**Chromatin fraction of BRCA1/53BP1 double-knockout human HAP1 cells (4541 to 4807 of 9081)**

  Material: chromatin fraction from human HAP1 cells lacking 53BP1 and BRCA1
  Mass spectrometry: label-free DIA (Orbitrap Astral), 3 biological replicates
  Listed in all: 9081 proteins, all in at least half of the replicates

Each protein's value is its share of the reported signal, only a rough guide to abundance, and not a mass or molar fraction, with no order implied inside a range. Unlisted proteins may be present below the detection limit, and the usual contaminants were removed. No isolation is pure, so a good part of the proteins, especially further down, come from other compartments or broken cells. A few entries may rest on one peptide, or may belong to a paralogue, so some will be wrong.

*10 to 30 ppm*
  AARSD1
  ACSF2
  ADI1
  AGPAT3
  AP1S2
  APBB2/APBB1
  APH1A
  ARHGEF16
  AS3MT
  ASRGL1
  ATG5
  ATP2A3
  BRSK2
  BTRC
  CAND2
  CC2D1A
  CDK13
  CDK16
  CDKN1B
  CHRAC1
  CLCN5
  COL6A1
  CSNK1G2/CSNK1G1/CSNK1G3
  D2HGDH
  DBI
  DCAF1
  DDAH2
  DHRS13
  DHRS3
  DIS3L2
  DNAJC25
  DPP10
  DUS3L
  DUSP23
  EIF2D
  EP400
  ERC1
  ERI3
  EXOC2
  EXT2
  FAM3A
  FASTKD5
  FCHO2
  FHL2
  FLAD1
  FMNL2/FMNL3
  FMNL3
  FOXK2
  FYTTD1
  GCC2
  GET1
  GLMN
  GNPAT
  GNPTAB
  GPRASP2
  GTSE1
  HAUS1
  HAUS2
  HERC1
  HIF1AN
  HJURP
  HOMER1
  IFT122
  ING1
  ING2
  INPP5A
  ISCA2
  ITSN2
  JARID2
  KAT2A
  KATNAL1
  KCTD10
  KCTD3/SHKBP1
  KIDINS220
  KIF13B
  KIF21A
  KLF16
  KLF5
  KNL1
  LAMB2
  LETMD1
  LLGL2
  LUZP1
  MAD1L1
  MAEA
  MCOLN3
  MET/SRC/MST1R/…
  METAP1D
  METTL14
  MIDEAS
  MIER2
  MISP3
  MIX23
  MMTAG2
  MORC2
  MPRIP
  MSH3
  MT-CO1
  MTCL2
  MYO5A
  NAA20
  NAGK
  NCK2
  NDUFB8
  NSD2
  NTPCR
  NUDT1
  NUDT12
  OFD1
  OPTN
  OSGEP
  OSTM1
  PANX1
  PARD6B
  PCDHB2
  PCGF3
  PDCL
  PIP4K2B/PIP4K2A
  PLXNC1
  POGLUT1
  POMGNT2
  POU2F1/POU2F3
  PPP2R3C
  PRDM2
  PRKAB1
  PRODH
  PRR4
  PTPN23
  RALGAPB
  RMI2
  RNGTT
  ROR1
  RPE/RPEL1
  SAMD1
  SBNO1
  SCAI
  SCARF2
  SCOC
  SCYL1
  SDHC
  SECISBP2
  SETD7
  SKA3
  SLC38A10
  SNTA1
  SORL1
  SP1
  SPAG5
  SPG11
  STEAP1/STEAP1B
  STK11IP
  STK4/STK3
  TBC1D10A
  TBC1D10B
  TCTN3
  THEM4
  TMEM237
  TMPPE
  TP53I3
  TRAF2
  TRAPPC2L
  TRAPPC4
  TRMT13
  TRMT61A
  TSSC4
  TTC7A
  TTI1
  TUT1
  UACA
  UBE2E3
  USP19
  USP34
  USP4/USP11
  WASHC4
  XIAP
  ZDHHC5
  ZFC3H1
  ZNF185
  ZWILCH

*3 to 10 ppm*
  AACS
  ABI2
  ACAD8
  AGPAT1
  ARHGEF11
  ARL14EP
  ARMC8
  ATAD2
  ATG4B
  ATRAID
  BRD9
  CCDC25
  CCT6B
  CDPF1
  CENPB
  CENPT
  CEP350
  COX16
  CTU2
  DIP2B
  DNAJB12
  DPH5
  DPPA4
  DUSP14
  EIF2B4
  ENPP1
  ETNK1
  EXOC4
  EXTL3
  FAM8A1
  FGD1
  FNDC3B
  GLI3
  GTSF1
  HOXA9
  HSF1
  KLHDC4
  KMT2C
  LYPLAL1
  MITD1
  MTG1
  MYO10
  NABP2
  NCDN
  NEK1
  NUF2
  OARD1
  PACS1
  PHPT1
  PIGM
  PKN1
  POLR3D
  RALGAPA1
  RENBP
  RIC8A
  RNASET2
  RYBP
  SAC3D1
  SARM1
  SDC2
  SEC61A2
  SIMC1
  SKI
  SKP2
  SLC10A3
  SLC38A9
  SNRNP48
  SRD5A3
  SUMF2
  SYNE1
  TAB1
  TBC1D24
  TCEAL1
  TMEM184C
  TMEM19
  TRMT5
  TSEN15
  TTC38
  TTYH3
  UBE4B
  USP15
  VPS16
  WASHC5
  WDR24
  WIPF3
  ZDHHC3
  ZGPAT
  ZNF362/ZNF384